== NCU01436 – Questionable protein in Neurospora crassa [V5IPG4] ==

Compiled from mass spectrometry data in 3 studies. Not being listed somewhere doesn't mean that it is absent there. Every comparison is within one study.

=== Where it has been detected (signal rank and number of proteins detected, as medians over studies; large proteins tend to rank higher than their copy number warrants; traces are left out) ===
- mycelium [#1900 of 3600 (1 study)]
- conidia [#1900 of 3600 (1 study)]
- cultured cells [#1900 of 3200 (2 studies, 1700 to 2100)]